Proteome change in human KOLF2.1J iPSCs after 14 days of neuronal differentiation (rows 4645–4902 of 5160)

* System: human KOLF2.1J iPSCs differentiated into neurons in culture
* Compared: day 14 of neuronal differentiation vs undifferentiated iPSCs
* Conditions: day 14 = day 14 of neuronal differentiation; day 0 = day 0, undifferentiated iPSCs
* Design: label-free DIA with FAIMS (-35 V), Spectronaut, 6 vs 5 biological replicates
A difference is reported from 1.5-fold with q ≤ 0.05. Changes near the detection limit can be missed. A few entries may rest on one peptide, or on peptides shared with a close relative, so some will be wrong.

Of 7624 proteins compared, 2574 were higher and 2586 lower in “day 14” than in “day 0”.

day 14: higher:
* EH domain-containing protein 3 (EHD3) — 1.7×
* Enoyl-CoA hydratase, mitochondrial (ECHS1) — 1.7×
* Metaxin-3 (MTX3) — 1.7×
* Trifunctional enzyme subunit beta, mitochondrial (HADHB) — 1.7×
* SLAIN motif-containing protein 1 (SLAIN1) — 1.7×
* Golgin subfamily A member 1 (GOLGA1) — 1.7×
* Spectrin beta chain, non-erythrocytic 1 (SPTBN1) — 1.7×
* Serine/threonine-protein phosphatase CPPED1 (CPPED1) — 1.7×
* Ras-related protein Rab-39A (RAB39A) — 1.7×
* Zinc finger and BTB domain-containing protein 34 (ZBTB34) — 1.7×
* Ras-related protein Rab-5A (RAB5A) — 1.7×
* Vam6/Vps39-like protein (VPS39) — 1.7×
* Transcription factor p65 (RELA) — 1.7×
* 10 kDa heat shock protein, mitochondrial (HSPE1) — 1.7×
* Zinc finger protein 148 (ZNF148) — 1.7×
* Protein TFG (TFG) — 1.7×
* Neurabin-1 (PPP1R9A) — 1.7×
* ATP-binding cassette sub-family D member 1 (ABCD1) — 1.7×
* Dual specificity mitogen-activated protein kinase kinase 6 (MAP2K6) — 1.7×
* Branched-chain-amino-acid aminotransferase, mitochondrial (BCAT2) — 1.7×
* Leucine-rich repeat-containing protein 14 (LRRC14) — 1.7×
* 14-3-3 protein epsilon (YWHAE) — 1.7×
* GIT ArfGAP 1 (GIT1) — 1.7×
* Palmitoyltransferase ZDHHC3 (ZDHHC3) — 1.7×
* Calcium-independent phospholipase A2-gamma (PNPLA8) — 1.7×
* DGAT1/2-independent enzyme synthesizing storage lipids (TMEM68) — 1.7×
* Heterogeneous nuclear ribonucleoprotein A1 (HNRNPA1) — 1.7×
* Rho GTPase-activating protein 23 (ARHGAP23) — 1.7×
* SURP and G-patch domain-containing protein 2 (SUGP2) — 1.7×
* Neurofibromin (NF1) — 1.7×
* Vacuolar protein sorting-associated protein 26A (VPS26A) — 1.7×
* Protein GPR107 (GPR107) — 1.7×
* Small ribosomal subunit protein uS3m (MRPS24) — 1.7×
* WD repeat-containing protein 81 (WDR81) — 1.7×
* Phosphatidylinositol N-acetylglucosaminyltransferase subunit Q (PIGQ) — 1.7×
* Alpha-aminoadipic semialdehyde dehydrogenase (ALDH7A1) — 1.7×
* Destrin (DSTN) — 1.7×
* mRNA-decapping enzyme 1A (DCP1A) — 1.7×
* ARF GTPase-activating protein GIT2 (GIT2) — 1.7×
* Probable N-acetyltransferase 14 (NAT14) — 1.7×
* NADPH:adrenodoxin oxidoreductase, mitochondrial (FDXR) — 1.7×
* Bridge-like lipid transfer protein family member 3A (BLTP3A) — 1.7×
* Death domain-containing protein CRADD (CRADD) — 1.7×
* Histone-lysine N-methyltransferase SMYD3 (SMYD3) — 1.7×
* ADP-ribosylation factor 3 (ARF3/ARF1) — 1.7×
* Maleylacetoacetate isomerase (GSTZ1) — 1.7×
* AP-1 complex subunit beta-1 (AP1B1) — 1.7×
* Kelch-like protein 5 (KLHL5) — 1.7×
* Ubiquitin-fold modifier 1 (UFM1) — 1.7×
* TP53-binding protein 1 (TP53BP1) — 1.7×
* Iron-sulfur cluster assembly 1 homolog, mitochondrial (ISCA1) — 1.7×
* Bis(5'-adenosyl)-triphosphatase ENPP4 (ENPP4) — 1.7×
* Diacylglycerol kinase (DGKI) — 1.7×
* Septin-10 (SEPTIN10) — 1.7×
* NF-kappa-B inhibitor-interacting Ras-like protein 2 (NKIRAS2) — 1.7×
* Prolow-density lipoprotein receptor-related protein 1 (LRP1) — 1.7×
* Protein kinase C alpha type (PRKCA) — 1.7×
* TAF5-like RNA polymerase II p300/CBP-associated factor-associated factor 65 kDa subunit 5L (TAF5L) — 1.7×
* Acylglycerol kinase, mitochondrial (AGK) — 1.7×
* Triosephosphate isomerase (TPI1) — 1.7×
* PHD finger protein 21A (PHF21A) — 1.7×
* Malate dehydrogenase, mitochondrial (MDH2) — 1.7×
* Tricarboxylate transport protein, mitochondrial (SLC25A1) — 1.7×
* Asparaginyl-tRNA synthetase (NARS2) — 1.7×
* Protein LRATD2 (LRATD2) — 1.7×
* Surfeit locus protein 1 (SURF1) — 1.7×
* Propionyl-CoA carboxylase beta chain, mitochondrial (PCCB) — 1.7×
* Calpain-7 (CAPN7) — 1.7×
* Biotin--protein ligase (HLCS) — 1.7×
* Voltage-dependent calcium channel subunit alpha-2/delta-2 (CACNA2D2) — 1.7×
* Vacuolar protein sorting-associated protein 41 homolog (VPS41) — 1.7×
* Tryptophan--tRNA ligase, cytoplasmic (WARS1) — 1.7×
* Zinc finger protein 660 (ZNF660) — 1.7×
* Protein-lysine N-methyltransferase EEF2KMT (EEF2KMT) — 1.7×
* Rab GTPase-activating protein 1-like (RABGAP1L) — 1.7×
* 40-kDa huntingtin-associated protein (F8A1) — 1.7×
* AMSH-like protease (STAMBPL1) — 1.7×
* Methylcrotonoyl-CoA carboxylase subunit alpha, mitochondrial (MCCC1) — 1.7×
* GTPase-activating protein and VPS9 domain-containing protein 1 (GAPVD1) — 1.7×
* Zinc finger protein 22 (ZNF22) — 1.7×
* Secernin-3 (SCRN3) — 1.7×
* Sphingosine-1-phosphate phosphatase 1 (SGPP1) — 1.7×
* Macrophage immunometabolism regulator (MACIR) — 1.7×
* Transcription elongation factor A protein 2 (TCEA2) — 1.7×
* GPI-anchor transamidase (PIGK) — 1.7×
* ATP synthase mitochondrial F1 complex assembly factor 2 (ATPAF2) — 1.7×
* Serine/arginine-rich splicing factor 7 (SRSF7) — 1.7×
* Endoribonuclease Dicer (DICER1) — 1.7×
* Peptidyl-tRNA hydrolase (PTRH1) — 1.7×
* Actin-related protein 2/3 complex subunit 2 (ARPC2) — 1.7×
* Phospholipid hydroperoxide glutathione peroxidase GPX4 (GPX4) — 1.6×
* Cilia- and flagella-associated protein 410 (CFAP410) — 1.6×
* R3H and coiled-coil domain-containing protein 1 (R3HCC1) — 1.6×
* Glycerol-3-phosphate dehydrogenase, mitochondrial (GPD2) — 1.6×
* AP complex subunit sigma (AP3S1) — 1.6×
* Glutaminase kidney isoform, mitochondrial (GLS) — 1.6×
* NADH-ubiquinone oxidoreductase 75 kDa subunit, mitochondrial (NDUFS1) — 1.6×
* Cysteine-rich secretory protein LCCL domain-containing 1 (CRISPLD1) — 1.6×
* Protein fem-1 homolog B (FEM1B) — 1.6×
* DNA excision repair protein ERCC-6 (ERCC6) — 1.6×
* Acyl-coenzyme A thioesterase 8 (ACOT8) — 1.6×
* Endoplasmic reticulum transmembrane helix translocase (ATP13A1) — 1.6×
* Ras-related protein Rap-1b (RAP1B) — 1.6×
* Centrosomal protein of 85 kDa-like (CEP85L) — 1.6×
* Striatin-interacting protein 1 (STRIP1) — 1.6×
* Lysine methyltransferase 2A (KMT2A) — 1.6×
* Prefoldin subunit 3 (VBP1) — 1.6×
* Probable cysteine--tRNA ligase, mitochondrial (CARS2) — 1.6×
* Methylmalonate-semialdehyde/malonate-semialdehyde dehydrogenase [acylating], mitochondrial (ALDH6A1) — 1.6×
* Tyrosine-protein phosphatase non-receptor type 23 (PTPN23) — 1.6×
* COP9 signalosome complex subunit 8 (COPS8) — 1.6×
* MSL complex subunit 3 (MSL3) — 1.6×
* UDP-glucose:glycoprotein glucosyltransferase 1 (UGGT1) — 1.6×
* BCAS3 microtubule associated cell migration factor (BCAS3) — 1.6×
* Ubiquitin-like protein NEDD8 (NEDD8) — 1.6×
* STE20-related kinase adapter protein alpha (STRADA) — 1.6×
* F-box/LRR-repeat protein 4 (FBXL4) — 1.6×
* Serine/threonine-protein kinase N3 (PKN3) — 1.6×
* LRP chaperone MESD (MESD) — 1.6×
* Zinc finger protein 608 (ZNF608) — 1.6×
* E3 ubiquitin-protein ligase RNF146 (RNF146) — 1.6×
* ACTN4 — 1.6×
* Mitochondrial calcium uniporter regulator 1 (MCUR1) — 1.6×
* Synaptosomal-associated protein 29 (SNAP29) — 1.6×
* WASH complex subunit 4 (WASHC4) — 1.6×
* Cytoplasmic protein NCK2 (NCK2) — 1.6×
* Cyclin-dependent kinase-like 5 (CDKL5) — 1.6×
* Acidic fibroblast growth factor intracellular-binding protein (FIBP) — 1.6×
* Mitochondrial potassium channel (CCDC51) — 1.6×

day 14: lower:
* Lamina-associated polypeptide 2, isoform alpha (TMPO) — 1.7×
* UDP-galactose translocator (SLC35A2) — 1.7×
* Phospholipid-transporting ATPase ABCA1 (ABCA1) — 1.7×
* Protein SON (SON) — 1.7×
* DNA-directed RNA polymerase II subunit RPB2 (POLR2B) — 1.7×
* PRKR-interacting protein 1 (PRKRIP1) — 1.6×
* Structural maintenance of chromosomes protein 6 (SMC6) — 1.6×
* Peroxisomal membrane protein PEX13 (PEX13) — 1.6×
* Tuftelin-interacting protein 11 (TFIP11) — 1.6×
* Molybdenum cofactor biosynthesis protein 1 (MOCS1) — 1.6×
* Beta-hexosaminidase subunit beta (HEXB) — 1.6×
* Protein Shroom2 (SHROOM2) — 1.6×
* Metastasis-associated protein MTA1 (MTA1) — 1.6×
* DNA-directed RNA polymerase II subunit GRINL1A (POLR2M) — 1.6×
* Leukocyte receptor cluster member 8 (LENG8) — 1.6×
* Small nuclear ribonucleoprotein E (SNRPE) — 1.6×
* Actin-histidine N-methyltransferase (SETD3) — 1.6×
* Short transient receptor potential channel 4-associated protein (TRPC4AP) — 1.6×
* 85/88 kDa calcium-independent phospholipase A2 (PLA2G6) — 1.6×
* E3 ubiquitin-protein ligase SHPRH (SHPRH) — 1.6×
* Long-chain fatty acid transport protein 3 (SLC27A3) — 1.6×
* Protein Daple (CCDC88C) — 1.6×
* Histone deacetylase 3 (HDAC3) — 1.6×
* H/ACA ribonucleoprotein complex subunit DKC1 (DKC1) — 1.6×
* SUMO-activating enzyme subunit 1 (SAE1) — 1.6×
* Origin recognition complex subunit 5 (ORC5) — 1.6×
* Protein FAM234A (FAM234A) — 1.6×
* PAN2-PAN3 deadenylation complex subunit PAN3 (PAN3) — 1.6×
* Fumarylacetoacetase (FAH) — 1.6×
* Adenosine 3'-phospho 5'-phosphosulfate transporter 1 (SLC35B2) — 1.6×
* Host cell factor 1 (HCFC1) — 1.6×
* Anaphase-promoting complex subunit 4 (ANAPC4) — 1.6×
* Kinetochore protein Nuf2 (NUF2) — 1.6×
* TNF receptor-associated factor 2 (TRAF2) — 1.6×
* Acyl-CoA dehydrogenase family member 10 (ACAD10) — 1.6×
* Zinc finger protein Rlf (RLF) — 1.6×
* Ras and Rab interactor 1 (RIN1) — 1.6×
* Multidrug resistance-associated protein 1 (ABCC1) — 1.6×
* Cyclin-dependent kinase 13 (CDK13) — 1.6×
* Outer kinetochore KNL1 complex subunit KNL1 (KNL1) — 1.6×
* HEAT repeat-containing protein 3 (HEATR3) — 1.6×
* Ribonuclease P protein subunit p29 (POP4) — 1.6×
* Transcription factor Sp2 (SP2) — 1.6×
* TATA-binding protein-associated factor 172 (BTAF1) — 1.6×
* von Willebrand factor A domain-containing protein 8 (VWA8) — 1.6×
* Epidermal growth factor receptor substrate 15 (EPS15) — 1.6×
* Nucleoporin p54 (NUP54) — 1.6×
* Glycerol-3-phosphate phosphatase (PGP) — 1.6×
* G2 and S phase-expressed protein 1 (GTSE1) — 1.6×
* ATP-binding cassette sub-family F member 3 (ABCF3) — 1.6×
* Signal recognition particle receptor subunit alpha (SRPRA) — 1.6×
* Adrenocortical dysplasia protein homolog (ACD) — 1.6×
* Small ribosomal subunit protein uS17 (RPS11) — 1.6×
* Glutamyl-tRNA(Gln) amidotransferase subunit A, mitochondrial (QRSL1) — 1.6×
* Large ribosomal subunit protein uL11m (MRPL11) — 1.6×
* Regulator of nonsense transcripts 3B (UPF3B) — 1.6×
* Transcription elongation regulator 1 (TCERG1) — 1.6×
* Selenocysteine lyase (SCLY) — 1.6×
* Nuclear factor NF-kappa-B p100 subunit (NFKB2) — 1.6×
* Tubulinyl-Tyr carboxypeptidase 2 (VASH2) — 1.6×
* Zinc finger protein 787 (ZNF787) — 1.6×
* Protein BANP (BANP) — 1.6×
* Potassium calcium-activated channel subfamily N member 2 (KCNN2) — 1.6×
* Protein Smaug homolog 2 (SAMD4B) — 1.6×
* YTH domain-containing family protein 1 (YTHDF1) — 1.6×
* Coatomer subunit zeta-1 (COPZ1) — 1.6×
* SH3 and multiple ankyrin repeat domains protein 2 (SHANK2) — 1.6×
* Nuclear pore complex protein Nup98-Nup96 (NUP98) — 1.6×
* BTB/POZ domain-containing protein KCTD6 (KCTD6) — 1.6×
* rRNA-processing protein FCF1 homolog (FCF1) — 1.6×
* MBT domain-containing protein 1 (MBTD1) — 1.6×
* E3 ubiquitin-protein ligase Midline-1 (MID1) — 1.6×
* E1A-binding protein p400 (EP400) — 1.6×
* Phospholipase A-2-activating protein (PLAA) — 1.6×
* Myosin light polypeptide 6 (MYL6) — 1.6×
* Regulation of nuclear pre-mRNA domain-containing protein 2 (RPRD2) — 1.6×
* Anoctamin-6 (ANO6) — 1.6×
* Myosin-14 (MYH14) — 1.6×
* Conserved oligomeric Golgi complex subunit 5 (COG5) — 1.6×
* Spermatogenesis-associated serine-rich protein 2 (SPATS2) — 1.6×
* Integrator complex subunit 5 (INTS5) — 1.6×
* Protein FAM50A (FAM50A) — 1.6×
* Lysine-specific demethylase 4A (KDM4A) — 1.6×
* Cryptochrome-1 (CRY1) — 1.6×
* REST corepressor 2 (RCOR2) — 1.6×
* Centrosomal protein POC5 (POC5) — 1.6×
* Anaphase-promoting complex subunit CDC26 (CDC26) — 1.6×
* Dynein axonemal assembly factor 10 (DNAAF10) — 1.6×
* Calreticulin (CALR) — 1.6×
* Nondiscriminating glutamyl-tRNA synthetase EARS2, mitochondrial (EARS2) — 1.6×
* Dolichyl-diphosphooligosaccharide--protein glycosyltransferase subunit DAD1 (DAD1) — 1.6×
* DNA damage-binding protein 1 (DDB1) — 1.6×
* Transcription factor 20 (TCF20) — 1.6×
* Small ribosomal subunit protein eS25 (RPS25) — 1.6×
* Platelet-activating factor acetylhydrolase 2, cytoplasmic (PAFAH2) — 1.6×
* HIRA-interacting protein 3 (HIRIP3) — 1.6×
* DAZ-associated protein 1 (DAZAP1) — 1.6×
* Coiled-coil and C2 domain-containing protein 1A (CC2D1A) — 1.6×
* Chaperone Ric-8B (RIC8B) — 1.6×
* Small ribosomal subunit protein mS40 (MRPS18B) — 1.6×
* Partner of Y14 and mago (PYM1) — 1.6×
* Ubiquitin carboxyl-terminal hydrolase 34 (USP34) — 1.6×
* Protein LSM14 homolog B (LSM14B) — 1.6×
* WD repeat-containing protein 5 (WDR5) — 1.6×
* Regulator of nonsense transcripts 2 (UPF2) — 1.6×
* Protein YIPF4 (YIPF4) — 1.6×
* Serine/threonine-protein kinase 25 (STK25) — 1.6×
* Lon protease homolog 2, peroxisomal (LONP2) — 1.6×
* SWI/SNF-related matrix-associated actin-dependent regulator of chromatin subfamily E member 1 (SMARCE1) — 1.6×
* NPC intracellular cholesterol transporter 2 (NPC2) — 1.6×
* Nucleolar transcription factor 1 (UBTF) — 1.6×
* DDRGK domain-containing protein 1 (DDRGK1) — 1.6×
* Zinc finger CCCH domain-containing protein 18 (ZC3H18) — 1.6×
* Chondroitin sulfate synthase 2 (CHPF) — 1.6×
* SWI/SNF-related matrix-associated actin-dependent regulator of chromatin subfamily A containing DEAD/H box 1 (SMARCAD1) — 1.6×
* Rho guanine nucleotide exchange factor 18 (ARHGEF18) — 1.6×
* Protein arginine N-methyltransferase 3 (PRMT3) — 1.6×
* Endoplasmic reticulum chaperone BiP (HSPA5) — 1.6×
* BH3-interacting domain death agonist (BID) — 1.6×
* DNA repair protein XRCC4 (XRCC4) — 1.6×
* Mitofusin-1 (MFN1) — 1.6×
* BRD4-interacting chromatin-remodeling complex-associated protein (BICRA) — 1.6×
* Glycoprotein endo-alpha-1,2-mannosidase (MANEA) — 1.6×
* Nicotinate phosphoribosyltransferase (NAPRT) — 1.6×
* HEAT repeat-containing protein 6 (HEATR6) — 1.6×
* Zinc finger protein 668 (ZNF668) — 1.6×
* WD repeat and FYVE domain-containing protein 1 (WDFY1) — 1.6×
* Tumor suppressor candidate 2 (TUSC2) — 1.6×
* Large ribosomal subunit protein uL3m (MRPL3) — 1.6×